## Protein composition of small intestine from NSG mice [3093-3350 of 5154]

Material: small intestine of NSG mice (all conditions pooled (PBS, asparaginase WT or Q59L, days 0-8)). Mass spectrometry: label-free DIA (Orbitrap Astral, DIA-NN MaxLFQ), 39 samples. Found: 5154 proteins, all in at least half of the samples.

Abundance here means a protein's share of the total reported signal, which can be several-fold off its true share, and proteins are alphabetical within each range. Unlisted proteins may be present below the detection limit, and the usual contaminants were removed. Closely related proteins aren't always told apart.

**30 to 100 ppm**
• Abcd1, ATP-binding cassette sub-family D member 1 [P48410]
• Acsl3, Fatty acid CoA ligase Acsl3 [Q9CZW4]
• Adnp, Activity-dependent neuroprotector homeobox protein [Q9Z103]
• Adprs, ADP-ribosylhydrolase ARH3 [Q8CG72]
• Agr3, Anterior gradient protein 3 [Q8R3W7]
• Ank2, Ankyrin-2 [Q8C8R3]
• Anks1a, Ankyrin repeat and SAM domain-containing protein 1A [P59672]
• Apoh, Beta-2-glycoprotein 1 [Q01339]
• App, Amyloid-beta precursor protein [P12023]
• Arhgef16, Rho guanine nucleotide exchange factor 16 [Q3U5C8]
• Asap1, Arf-GAP with SH3 domain, ANK repeat and PH domain-containing protein 1 [Q9QWY8]
• Atg3, Ubiquitin-like-conjugating enzyme ATG3 [Q9CPX6]
• Atp6v0a2, V-type proton ATPase 116 kDa subunit a 2 [P15920]
• Atrx, Transcriptional regulator ATRX [Q61687]
• Avil, Advillin [O88398]
• Avl9, Late secretory pathway protein AVL9 homolog [Q80U56]
• Bccip, BRCA2 and CDKN1A-interacting protein [Q9CWI3]
• Bcl2l1, Bcl-2-like protein 1 [Q64373]
• Bcl2l14, Apoptosis facilitator Bcl-2-like protein 14 [Q9CPT0]
• Bcr, Breakpoint cluster region protein [Q6PAJ1]
• Bet1l, BET1-like protein [O35153]
• Birc6, Dual E2 ubiquitin-conjugating enzyme/E3 ubiquitin-protein ligase BIRC6 [O88738]
• Brcc3, Lys-63-specific deubiquitinase BRCC36 [P46737]
• Btnl2, Butyrophilin-like protein 2 [O70355]
• Camk1d, Calcium/calmodulin-dependent protein kinase type 1D [Q8BW96]
• Cbl, E3 ubiquitin-protein ligase CBL [P22682]
• Ccz1, Vacuolar fusion protein CCZ1 homolog [Q8C1Y8]
• Cd151, CD151 antigen [O35566]
• Cd74, H-2 class II histocompatibility antigen gamma chain [P04441]
• Cdh13, Cadherin-13 [Q9WTR5]
• Cdk13, Cyclin-dependent kinase 13 [Q69ZA1]
• Cdk4, Cyclin-dependent kinase 4 [P30285]
• Cdkn2aip, CDKN2A-interacting protein [Q8BI72]
• Cenpv, Centromere protein V [Q9CXS4]
• Ces1e, Carboxylesterase 1E [Q64176]
• Chia, Acidic mammalian chitinase [Q91XA9]
• Coq8b, Atypical kinase COQ8B, mitochondrial [Q566J8]
• Cpsf2, Cleavage and polyadenylation specificity factor subunit 2 [O35218]
• Cryz, Quinone oxidoreductase [P47199]
• Cttnbp2nl, CTTNBP2 N-terminal-like protein [Q99LJ0]
• Cuta, Protein CutA [Q9CQ89]
• Cutc, Copper homeostasis protein cutC homolog [Q9D8X1]
• Cybc1, Cytochrome b-245 chaperone 1 [Q3TYS2]
• Cystm1, Cysteine-rich and transmembrane domain-containing protein 1 [Q8K353]
• Daam1, Disheveled-associated activator of morphogenesis 1 [Q8BPM0]
• Dcaf11, DDB1- and CUL4-associated factor 11 [Q91VU6]
• Dctn4, Dynactin subunit 4 [Q8CBY8]
• Deptor, DEP domain-containing mTOR-interacting protein [Q570Y9]
• Dgka, Diacylglycerol kinase alpha [O88673]
• Dgkq, Diacylglycerol kinase theta [Q6P5E8]
• Dgkz, Diacylglycerol kinase zeta [Q80UP3]
• Diaph2, Protein diaphanous homolog 2 [O70566]
• Dlg3, Disks large homolog 3 [P70175]
• Dmbt1, Scavenger receptor cysteine-rich domain-containing protein DMBT1 [Q60997]
• Dnaja4, DnaJ homolog subfamily A member 4 [Q9JMC3]
• Dnajb12, DnaJ homolog subfamily B member 12 [Q9QYI4]
• Dnajb6, DnaJ homolog subfamily B member 6 [O54946]
• Dnajc10, DnaJ homolog subfamily C member 10 [Q9DC23]
• Dpt, Dermatopontin [Q9QZZ6]
• Dst, Dystonin [Q91ZU6]
• Dtx3l, E3 ubiquitin-protein ligase DTX3L [Q3UIR3]
• Ecm1, Extracellular matrix protein 1 [Q61508]
• Eef2k, Eukaryotic elongation factor 2 kinase [O08796]
• Eefsec, Selenocysteine-specific elongation factor [Q9JHW4]
• Endod1, Endonuclease domain-containing 1 protein [Q8C522]
• Esrp1, Epithelial splicing regulatory protein 1 [Q3US41]
• Exosc8, Exosome complex component RRP43 [Q9D753]
• Fahd2a, Oxaloacetate tautomerase Fahd2a, mitochondrial [Q3TC72]
• Fam107b, Protein FAM107B [Q3TGF2]
• Fermt1, Fermitin family homolog 1 [P59113]
• Fermt3, Fermitin family homolog 3 [Q8K1B8]
• Fgd4, FYVE, RhoGEF and PH domain-containing protein 4 [Q91ZT5]
• Fgl2, Fibroleukin [P12804]
• Fn3krp, Ketosamine-3-kinase [Q8K274]
• Fpgt, Fucose-1-phosphate guanylyltransferase [G5E8F4]
• Fryl, FRY like transcription coactivator [F8VQ05]
• Fyb1, FYN-binding protein 1 [O35601]
• Galnt1, Polypeptide N-acetylgalactosaminyltransferase 1 [O08912]
• Galnt3, Polypeptide N-acetylgalactosaminyltransferase 3 [P70419]
• Gap43, Neuromodulin [P06837]
• Gatd1, Glutamine amidotransferase-like class 1 domain-containing protein 1 [Q8BFQ8]
• Gbp3, Guanylate-binding protein 3 [Q61107]
• Gemin5, Gem-associated protein 5 [Q8BX17]
• Gins2, DNA replication complex GINS protein PSF2 [Q9D600]
• Gltp, Glycolipid transfer protein [Q9JL62]
• Gnao1, Guanine nucleotide-binding protein G(o) subunit alpha [P18872]
• Gng10, Guanine nucleotide-binding protein G(I)/G(S)/G(O) subunit gamma-10 [Q9CXP8]
• Gnl1, Guanine nucleotide-binding protein-like 1 [P36916]
• Gpld1, Phosphatidylinositol-glycan-specific phospholipase D [O70362]
• Grk2, Beta-adrenergic receptor kinase 1 [Q99MK8]
• Gucy1a1, Guanylate cyclase soluble subunit alpha-1 [Q9ERL9]
• Gusb, Beta-glucuronidase [P12265]
• Hbs1l, HBS1-like protein [Q69ZS7]
• Heatr6, HEAT repeat-containing protein 6 [Q6P1G0]
• Herc6, E3 ISG15--protein ligase Herc6 [F2Z461]
• Hint3, Adenosine 5'-monophosphoramidase HINT3 [Q9CPS6]
• Hip1, Huntingtin-interacting protein 1 [Q8VD75]
• Hnf4g, Hepatocyte nuclear factor 4-gamma [Q9WUU6]
• Hrg, Histidine-rich glycoprotein [Q9ESB3]
• Hs1bp3, HCLS1-binding protein 3 [Q3TC93]
• Hsd11b2, 11-beta-hydroxysteroid dehydrogenase type 2 [P51661]
• Ipo9, Importin-9 [Q91YE6]
• Irf6, Interferon regulatory factor 6 [P97431]
• Kif15, Kinesin-like protein KIF15 [Q6P9L6]
• Kif16b, Kinesin-like protein KIF16B [B1AVY7]
• Kif21a, Kinesin-like protein KIF21A [Q9QXL2]
• Klk1, Kallikrein-1 [P15947]
• L3hypdh, Trans-L-3-hydroxyproline dehydratase [Q9CXA2]
• Lamtor5, Ragulator complex protein LAMTOR5 [Q9D1L9]
• Lemd3, Inner nuclear membrane protein Man1 [Q9WU40]
• Llph, Protein LLP homolog [Q9D945]
• Lnpep, Leucyl-cystinyl aminopeptidase [Q8C129]
• Lonp2, Lon protease homolog 2, peroxisomal [Q9DBN5]
• Lpar1, Lysophosphatidic acid receptor 1 [P61793]
• Ly75, Lymphocyte antigen 75 [Q60767]
• Maea, E3 ubiquitin-protein transferase MAEA [Q4VC33]
• Man1a1, Mannosyl-oligosaccharide 1,2-alpha-mannosidase IA [P45700]
• Map1b, Microtubule-associated protein 1B [P14873]
• Map2k6, Dual specificity mitogen-activated protein kinase kinase 6 [P70236]
• Map6, Microtubule-associated protein 6 [Q7TSJ2]
• Mfn2, Mitofusin-2 [Q80U63]
• Mink1, Misshapen-like kinase 1 [Q9JM52]
• Mon2, Protein MON2 homolog [Q80TL7]
• Mrpl23, Large ribosomal subunit protein uL23m [O35972]
• Mrpl3, Large ribosomal subunit protein uL3m [Q99N95]
• Mrpl45, Large ribosomal subunit protein mL45 [Q9D0Q7]
• Mrps23, Small ribosomal subunit protein mS23 [Q8VE22]
• Mrps9, Small ribosomal subunit protein uS9m [Q9D7N3]
• Mta3, Metastasis-associated protein MTA3 [Q924K8]
• Mtatp8, ATP synthase F(0) complex subunit 8 [P03930]
• Mtif3, Translation initiation factor IF-3, mitochondrial [Q9CZD5]
• Mtmr3, Phosphatidylinositol-3,5-bisphosphate 3-phosphatase MTMR3 [Q8K296]
• Mtor, Serine/threonine-protein kinase mTOR [Q9JLN9]
• Mtus1, Microtubule-associated tumor suppressor 1 homolog [Q5HZI1]
• Naa10, N-alpha-acetyltransferase 10 [Q9QY36]
• Nadk2, NAD kinase 2, mitochondrial [Q8C5H8]
• Nbas, Neuroblastoma amplified sequence [E9Q411]
• Ncoa2, Nuclear receptor coactivator 2 [Q61026]
• Ncor1, Nuclear receptor corepressor 1 [Q60974]
• Ndel1, Nuclear distribution protein nudE-like 1 [Q9ERR1]
• Ndufaf6, NADH dehydrogenase (ubiquinone) complex I, assembly factor 6 [A2AIL4]
• Nes, Nestin [Q6P5H2]
• Nexn, Nexilin [Q7TPW1]
• Nfia, Nuclear factor 1 A-type [Q02780]
• Nfxl1, Nuclear transcription factor, X-box binding-like 1 [E9Q8I7]
• Nipbl, Nipped-B-like protein [Q6KCD5]
• Nipsnap2, Protein NipSnap homolog 2 [O55126]
• Nt5e, 5'-nucleotidase [Q61503]
• Nup153, Nuclear pore complex protein Nup153 [E9Q3G8]
• Odr4, Protein odr-4 homolog [Q4PJX1]
• Oma1, Metalloendopeptidase OMA1, mitochondrial [Q9D8H7]
• Otud4, OTU domain-containing protein 4 [B2RRE7]
• Pam, Peptidyl-glycine alpha-amidating monooxygenase [P97467]
• Parg, Poly(ADP-ribose) glycohydrolase [O88622]
• Parp12, Protein mono-ADP-ribosyltransferase PARP12 [Q8BZ20]
• Parp3, Protein mono-ADP-ribosyltransferase PARP3 [Q3ULW8]
• Pclo, Protein piccolo [Q9QYX7]
• Pde4dip, Myomegalin [Q80YT7]
• Pdpk1, 3-phosphoinositide-dependent protein kinase 1 [Q9Z2A0]
• Pelp1, Proline-, glutamic acid- and leucine-rich protein 1 [Q9DBD5]
• Phactr4, Phosphatase and actin regulator 4 [Q501J7]
• Pin1, Peptidyl-prolyl cis-trans isomerase NIMA-interacting 1 [Q9QUR7]
• Plcg2, 1-phosphatidylinositol 4,5-bisphosphate phosphodiesterase gamma-2 [Q8CIH5]
• Pola1, DNA polymerase alpha catalytic subunit [P33609]
• Ppil2, RING-type E3 ubiquitin-protein ligase PPIL2 [Q9D787]
• Ppm1h, Protein phosphatase 1H [Q3UYC0]
• Ppp1r9b, Neurabin-2 [Q6R891]
• Ppp4r3a, Serine/threonine-protein phosphatase 4 regulatory subunit 3A [Q6P2K6]
• Prkaa2, 5'-AMP-activated protein kinase catalytic subunit alpha-2 [Q8BRK8]
• Prkacb, cAMP-dependent protein kinase catalytic subunit beta [P68181]
• Prkg2, cGMP-dependent protein kinase 2 [Q61410]
• Prpf31, U4/U6 small nuclear ribonucleoprotein Prp31 [Q8CCF0]
• Psme3, Proteasome activator complex subunit 3 [P61290]
• Psme3ip1, PSME3-interacting protein [Q91WE2]
• Ptges2, Prostaglandin E synthase 2 [Q8BWM0]
• Ptgis, Prostacyclin synthase [O35074]
• Pts, 6-pyruvoyl tetrahydrobiopterin synthase [Q9R1Z7]
• Pxk, PX domain-containing protein kinase-like protein [Q8BX57]
• Rab10, Ras-related protein Rab-10 [P61027]
• Rab32, Ras-related protein Rab-32 [Q9CZE3]
• Rad50, DNA repair protein RAD50 [P70388]
• Rai14, Ankycorbin [Q9EP71]
• Ralgapb, Ral GTPase-activating protein subunit beta [Q8BQZ4]
• Rbbp6, E3 ubiquitin-protein ligase RBBP6 [P97868]
• Rbm7, RNA-binding protein 7 [Q9CQT2]
• Rdh13, Retinol dehydrogenase 13 [Q8CEE7]
• Ric8a, Chaperone Ric-8A [Q3TIR3]
• Rnf14, E3 ubiquitin-protein ligase RNF14 [Q9JI90]
• Rpa1, Replication protein A 70 kDa DNA-binding subunit [Q8VEE4]
• Rpa3, Replication protein A 14 kDa subunit [Q9CQ71]
• Rprd1b, Regulation of nuclear pre-mRNA domain-containing protein 1B [Q9CSU0]
• Rrp12, RRP12-like protein [Q6P5B0]
• S100g, Protein S100-G [P97816]
• Sdc4, Syndecan-4 [O35988]
• Sdcbp, Syntenin-1 [O08992]
• Sdhaf4, Succinate dehydrogenase assembly factor 4, mitochondrial [Q8BTE0]
• Sec16b, Protein transport protein Sec16B [Q91XT4]
• Serpinb5, Serpin B5 [P70124]
• Sgpp1, Sphingosine-1-phosphate phosphatase 1 [Q9JI99]
• Sh3bp1, SH3 domain-binding protein 1 [P55194]
• Sh3gl2, Endophilin-A1 [Q62420]
• Sh3glb1, Endophilin-B1 [Q9JK48]
• Shroom3, Protein Shroom3 [Q9QXN0]
• Sirpa, Tyrosine-protein phosphatase non-receptor type substrate 1 [P97797]
• Slc10a2, Ileal sodium/bile acid cotransporter [P70172]
• Slc35a3, UDP-N-acetylglucosamine transporter [Q8R1T4]
• Slc35b2, Adenosine 3'-phospho 5'-phosphosulfate transporter 1 [Q91ZN5]
• Smchd1, Structural maintenance of chromosomes flexible hinge domain-containing protein 1 [Q6P5D8]
• Smcr8, Guanine nucleotide exchange protein SMCR8 [Q3UMB5]
• Snrpg, Small nuclear ribonucleoprotein G [P62309]
• Sos1, Son of sevenless homolog 1 [Q62245]
• Sowahc, Ankyrin repeat domain-containing protein SOWAHC [Q8C0J6]
• Sphk2, Sphingosine kinase 2 [Q9JIA7]
• Spryd7, SPRY domain-containing protein 7 [Q3TFQ1]
• Srsf9, Serine/arginine-rich splicing factor 9 [Q9D0B0]
• Ssh3, Protein phosphatase Slingshot homolog 3 [Q8K330]
• Stk38, Serine/threonine-protein kinase 38 [Q91VJ4]
• Stk4, Serine/threonine-protein kinase 4 [Q9JI11]
• Stom, Stomatin [P54116]
• Strip1, Striatin-interacting protein 1 [Q8C079]
• Stx17, Syntaxin-17 [Q9D0I4]
• Stx4, Syntaxin-4 [P70452]
• Supt6h, Transcription elongation factor SPT6 [Q62383]
• Supv3l1, ATP-dependent RNA helicase SUPV3L1, mitochondrial [Q80YD1]
• Tacc1, Transforming acidic coiled-coil-containing protein 1 [Q6Y685]
• Tatdn1, Deoxyribonuclease TATDN1 [Q6P8M1]
• Tbc1d2b, TBC1 domain family member 2B [Q3U0J8]
• Tep1, Telomerase protein component 1 [P97499]
• Tgtp2/Tgtp1, T-cell-specific guanine nucleotide triphosphate-binding protein 2 [Q3T9E4]
• Thap4, Peroxynitrite isomerase THAP4 [Q6P3Z3]
• Thbd, Thrombomodulin [P15306]
• Thy1, Thy-1 membrane glycoprotein [P01831]
• Tmem236, Transmembrane protein 236 [A2ARJ3]
• Tmem65, Transmembrane protein 65 [Q4VAE3]
• Tmod1, Tropomodulin-1 [P49813]
• Tnpo2, Transportin-2 [Q99LG2]
• Tradd, Tumor necrosis factor receptor type 1-associated DEATH domain protein [Q3U0V2]
• Trappc9, Trafficking protein particle complex subunit 9 [Q3U0M1]
• Trmt5, tRNA (guanine(37)-N(1))-methyltransferase [Q9D0C4]
• Trmt6, tRNA (adenine(58)-N(1))-methyltransferase non-catalytic subunit TRM6 [Q8CE96]
• Tsnax, Translin-associated protein X [Q9QZE7]
• Ttc1, Tetratricopeptide repeat protein 1 [Q91Z38]
• Txn2, Thioredoxin, mitochondrial [P97493]
• Txndc15, Thioredoxin domain-containing protein 15 [Q6P6J9]
• Tyms, Thymidylate synthase [P07607]
• U2af1, Splicing factor U2AF 35 kDa subunit [Q9D883]
• Ube2q1, Ubiquitin-conjugating enzyme E2 Q1 [Q7TSS2]
• Ube2z, Ubiquitin-conjugating enzyme E2 Z [Q3UE37]
• Ubp1, Upstream-binding protein 1 [Q811S7]
• Upf3b, UPF3 regulator of nonsense transcripts homolog B (yeast) [Q3ULL6]
• Usp3, Ubiquitin carboxyl-terminal hydrolase 3 [Q91W36]
• Virma, Protein virilizer homolog [A2AIV2]
• Vrk3, Serine/threonine-protein kinase VRK3 [Q8K3G5]
• Wdr18, WD repeat-containing protein 18 [Q4VBE8]
• Xpo4, Exportin-4 [Q9ESJ0]
• Ykt6, Synaptobrevin homolog YKT6 [Q9CQW1]
• Zc3h14, Zinc finger CCCH domain-containing protein 14 [Q8BJ05]
• Zyg11b, Protein zyg-11 homolog B [Q3UFS0]